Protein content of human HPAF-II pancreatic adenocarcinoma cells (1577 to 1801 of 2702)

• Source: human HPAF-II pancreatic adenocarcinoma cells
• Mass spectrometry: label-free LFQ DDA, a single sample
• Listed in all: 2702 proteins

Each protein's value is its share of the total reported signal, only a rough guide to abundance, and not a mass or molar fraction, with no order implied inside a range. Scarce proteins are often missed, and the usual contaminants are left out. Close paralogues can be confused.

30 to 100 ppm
symbol,description
ABCF2,ATP-binding cassette sub-family F member 2
ABHD12,Lysophosphatidylserine lipase ABHD12
ACADM,"Medium-chain specific acyl-CoA dehydrogenase, mitochondrial"
ADD3,Gamma-adducin
ADISSP,Adipose-secreted signaling protein
AGL,Glycogen debranching enzyme
AP1M2,AP-1 complex subunit mu-2
APP,Amyloid-beta precursor protein
ARF5,ADP-ribosylation factor 5
ARFGEF1,Brefeldin A-inhibited guanine nucleotide-exchange protein 1
ARFGEF2,Brefeldin A-inhibited guanine nucleotide-exchange protein 2
ARHGAP18,Rho GTPase-activating protein 18
ARHGAP4,Rho GTPase-activating protein 4
ARHGEF1,Rho guanine nucleotide exchange factor 1
ARHGEF16,Rho guanine nucleotide exchange factor 16
ARL1,ADP-ribosylation factor-like protein 1
ARRB1,Beta-arrestin-1
ATP5MK,"ATP synthase F(0) complex subunit k, mitochondrial"
ATP6V1C1,V-type proton ATPase subunit C 1
BAX,Apoptosis regulator BAX
BCAS2,Pre-mRNA-splicing factor SPF27
BRIX1,Ribosome biogenesis protein BRX1 homolog
BTF3L4,Transcription factor BTF3 homolog 4
CA12,Carbonic anhydrase 12
CAPN5,Calpain-5
CCAR1,Cell division cycle and apoptosis regulator protein 1
CCDC47,PAT complex subunit CCDC47
CD46,Membrane cofactor protein
CEACAM1,Cell adhesion molecule CEACAM1
CELF1,CUGBP Elav-like family member 1
CFL2,Cofilin-2
CHCHD5,Coiled-coil-helix-coiled-coil-helix domain-containing protein 5
CHP1,Calcineurin B homologous protein 1
CIB1,Calcium and integrin-binding protein 1
CIRBP,Cold-inducible RNA-binding protein
CISD1,CDGSH iron-sulfur domain-containing protein 1
CLIC4,Chloride intracellular channel protein 4
CLIP1,CAP-Gly domain-containing linker protein 1
CLIP2,CAP-Gly domain-containing linker protein 2
CMAS,N-acylneuraminate cytidylyltransferase
CMBL,Carboxymethylenebutenolidase homolog
COA4,"Cytochrome c oxidase assembly factor 4 homolog, mitochondrial"
COASY,Bifunctional coenzyme A synthase
COLGALT1,Procollagen galactosyltransferase 1
COPS2,COP9 signalosome complex subunit 2
COPS4,COP9 signalosome complex subunit 4
COPS5,COP9 signalosome complex subunit 5
CSNK1A1,Casein kinase I isoform alpha
CTNNBL1,Beta-catenin-like protein 1
DAD1,Dolichyl-diphosphooligosaccharide--protein glycosyltransferase subunit DAD1
DCTD,Deoxycytidylate deaminase
DCTPP1,dCTP pyrophosphatase 1
DDX60,Probable ATP-dependent RNA helicase DDX60
DFFA,DNA fragmentation factor subunit alpha
DGKA,Diacylglycerol kinase alpha
DHCR24,Delta(24)-sterol reductase
DIABLO,Diablo IAP-binding mitochondrial protein
DNAJA3,"DnaJ homolog subfamily A member 3, mitochondrial"
DNAJC13,DnaJ homolog subfamily C member 13
DNAJC5,DnaJ homolog subfamily C member 5
DNAJC9,DnaJ homolog subfamily C member 9
DNM1L,Dynamin-1-like protein
DPP9,Dipeptidyl peptidase 9
DPYSL3,Dihydropyrimidinase-related protein 3
EML2,Echinoderm microtubule-associated protein-like 2
ENDOD1,Endonuclease domain-containing 1 protein
ERMP1,Endoplasmic reticulum metallopeptidase 1
F11R,Junctional adhesion molecule A
FAM114A1,Protein NOXP20
FAM136A,Protein FAM136A
FAM83H,Protein FAM83H
FAM98B,Protein FAM98B
GAA,Lysosomal alpha-glucosidase
GAR1,H/ACA ribonucleoprotein complex subunit 1
GIPC1,PDZ domain-containing protein GIPC1
GLB1,Beta-galactosidase
GMPPB,Mannose-1-phosphate guanylyltransferase catalytic subunit beta
GNG5,Guanine nucleotide-binding protein G(I)/G(S)/G(O) subunit gamma-5
GNS,N-acetylglucosamine-6-sulfatase
GPHN,Gephyrin
HAT1,Histone acetyltransferase type B catalytic subunit
HDGFL2,Hepatoma-derived growth factor-related protein 2
HDHD3,Haloacid dehalogenase-like hydrolase domain-containing protein 3
HEBP1,Heme-binding protein 1
HECTD1,E3 ubiquitin-protein ligase HECTD1
HEXIM1,Protein HEXIM1
HGS,Hepatocyte growth factor-regulated tyrosine kinase substrate
HIBCH,"3-hydroxyisobutyryl-CoA hydrolase, mitochondrial"
HKDC1,Hexokinase HKDC1
HLA-C,"HLA class I histocompatibility antigen, C alpha chain"
HNMT,Histamine N-methyltransferase
HPDL,4-hydroxyphenylpyruvate dioxygenase-like protein
HRAS,GTPase HRas
HSBP1,Heat shock factor-binding protein 1
HSDL2,Hydroxysteroid dehydrogenase-like protein 2
IGFBP6,Insulin-like growth factor-binding protein 6
ILK,Scaffold protein ILK
ILKAP,Integrin-linked kinase-associated serine/threonine phosphatase 2C
ITPK1,Inositol-tetrakisphosphate 1-kinase
IVD,"Isovaleryl-CoA dehydrogenase, mitochondrial"
KLK10,Kallikrein-10
KPNA6/KPNA5,Importin subunit alpha-7
LAMP2,Lysosome-associated membrane glycoprotein 2
LCN2,Neutrophil gelatinase-associated lipocalin
LRATD2,Protein LRATD2
LRPAP1,Alpha-2-macroglobulin receptor-associated protein
LSM3,U6 snRNA-associated Sm-like protein LSm3
LSM4,U6 snRNA-associated Sm-like protein LSm4
LSM8,U6 snRNA-associated Sm-like protein LSm8
MAVS,Mitochondrial antiviral-signaling protein
ME2,"NAD-dependent malic enzyme, mitochondrial"
MET,Hepatocyte growth factor receptor
MGMT,Methylated-DNA--protein-cysteine methyltransferase
MPST,3-mercaptopyruvate sulfurtransferase
MRPL1,Large ribosomal subunit protein uL1m
MRPS18B,Small ribosomal subunit protein mS40
MRPS27,Small ribosomal subunit protein mS27
MRPS34,Small ribosomal subunit protein mS34
MRPS6,Small ribosomal subunit protein bS6m
MTA2,Metastasis-associated protein MTA2
MTHFD2,"Bifunctional methylenetetrahydrofolate dehydrogenase/cyclohydrolase, mitochondrial"
MYCBP,c-Myc-binding protein
NAGK,N-acetyl-D-glucosamine kinase
NAPA,Alpha-soluble NSF attachment protein
NCLN,BOS complex subunit NCLN
NDRG3,Protein NDRG3
NDUFAF2,NADH dehydrogenase [ubiquinone] 1 alpha subcomplex assembly factor 2
NDUFS3,"NADH dehydrogenase [ubiquinone] iron-sulfur protein 3, mitochondrial"
NDUFS6,"NADH dehydrogenase [ubiquinone] iron-sulfur protein 6, mitochondrial"
NDUFV1,"NADH dehydrogenase [ubiquinone] flavoprotein 1, mitochondrial"
NLN,"Neurolysin, mitochondrial"
NPLOC4,Nuclear protein localization protein 4 homolog
NPTN,Neuroplastin
NT5DC1,5'-nucleotidase domain-containing protein 1
NUDCD2,NudC domain-containing protein 2
NUP153,Nuclear pore complex protein Nup153
NUP210,Nuclear pore membrane glycoprotein 210
NUP37,Nucleoporin Nup37
NUP98,Nuclear pore complex protein Nup98-Nup96
OASL,2'-5'-oligoadenylate synthase-like protein
PAWR,PRKC apoptosis WT1 regulator protein
PDCD10,Programmed cell death protein 10
PDCD11,Protein RRP5 homolog
PDE12,"2',5'-phosphodiesterase 12"
PEA15,Astrocytic phosphoprotein PEA-15
PIN1,Peptidyl-prolyl cis-trans isomerase NIMA-interacting 1
PLAU,Urokinase-type plasminogen activator
PLAUR,Urokinase plasminogen activator surface receptor
PMPCA,Mitochondrial-processing peptidase subunit alpha
PMPCB,Mitochondrial-processing peptidase subunit beta
PPAT,Amidophosphoribosyltransferase
PPIH,Peptidyl-prolyl cis-trans isomerase H
PPP2R5D,Serine/threonine-protein phosphatase 2A 56 kDa regulatory subunit delta isoform
PPP5C,Serine/threonine-protein phosphatase 5
PRKAB1,5'-AMP-activated protein kinase subunit beta-1
PRKRA,Interferon-inducible double-stranded RNA-dependent protein kinase activator A
PSMF1,Proteasome inhibitor PI31 subunit
PTPN12,Tyrosine-protein phosphatase non-receptor type 12
RAB25,Ras-related protein Rab-25
RAB35,Ras-related protein Rab-35
RAP1GDS1,Rap1 GTPase-GDP dissociation stimulator 1
RAVER1,Ribonucleoprotein PTB-binding 1
RBBP9,Serine hydrolase RBBP9
RBM12,RNA-binding protein 12
RPE,Ribulose-phosphate 3-epimerase
RPL14,Large ribosomal subunit protein eL14
RRM2,Ribonucleoside-diphosphate reductase subunit M2
RRP12,RRP12-like protein
RUFY1,RUN and FYVE domain-containing protein 1
SART1,U4/U6.U5 tri-snRNP-associated protein 1
SCAMP3,Secretory carrier-associated membrane protein 3
SCCPDH,Saccharopine dehydrogenase-like oxidoreductase
SCEL,Sciellin
SEC11A,Signal peptidase complex catalytic subunit SEC11A
SEC24B,Protein transport protein Sec24B
SEC62,Translocation protein SEC62
SEPHS1,"Selenide, water dikinase 1"
SEPTIN10,Septin-10
SF3B4,Splicing factor 3B subunit 4
SGPL1,Sphingosine-1-phosphate lyase 1
SH3GL1,Endophilin-A2
SKIC8,Superkiller complex protein 8
SLC12A2,Solute carrier family 12 member 2
SLC1A5,Neutral amino acid transporter B(0)
SLC25A13,"Electrogenic aspartate/glutamate antiporter SLC25A13, mitochondrial"
SLFN5,Schlafen family member 5
SMARCC2,SWI/SNF complex subunit SMARCC2
SMNDC1,Survival of motor neuron-related-splicing factor 30
SNX1,Sorting nexin-1
SPCS3,Signal peptidase complex subunit 3
STING1,Stimulator of interferon genes protein
STRN3,Striatin-3
SULT2B1,Sulfotransferase 2B1
SUPT5H,Transcription elongation factor SPT5
SYNJ2BP,Synaptojanin-2-binding protein
TAP1,Antigen peptide transporter 1
TBL1XR1,F-box-like/WD repeat-containing protein TBL1XR1
TBRG4,FAST kinase domain-containing protein 4
TCIRG1,V-type proton ATPase 116 kDa subunit a 3
THUMPD1,THUMP domain-containing protein 1
TIGAR,"Fructose-2,6-bisphosphatase TIGAR"
TIMM44,Mitochondrial import inner membrane translocase subunit TIM44
TK1,"Thymidine kinase, cytosolic"
TM9SF2,Transmembrane 9 superfamily member 2
TMEM43,Transmembrane protein 43
TMX2,Thioredoxin-related transmembrane protein 2
TPX2,Targeting protein for Xklp2
TRA2A,Transformer-2 protein homolog alpha
TRIP10,Cdc42-interacting protein 4
TRMT10C,tRNA methyltransferase 10 homolog C
TRNT1,"CCA tRNA nucleotidyltransferase 1, mitochondrial"
TUBB4A,Tubulin beta-4A chain
TXLNA,Alpha-taxilin
UBE2L6,Ubiquitin/ISG15-conjugating enzyme E2 L6
UBTF,Nucleolar transcription factor 1
UBXN4,UBX domain-containing protein 4
UFL1,E3 UFM1-protein ligase 1
UQCR10,Cytochrome b-c1 complex subunit 9
USP10,Ubiquitin carboxyl-terminal hydrolase 10
USP9X,Ubiquitin carboxyl-terminal hydrolase 9X
WDR82,WD repeat-containing protein 82
ZC3H14,Zinc finger CCCH domain-containing protein 14
ZFPL1,Zinc finger protein-like 1
ZFR,Zinc finger RNA-binding protein
ZW10,Centromere/kinetochore protein zw10 homolog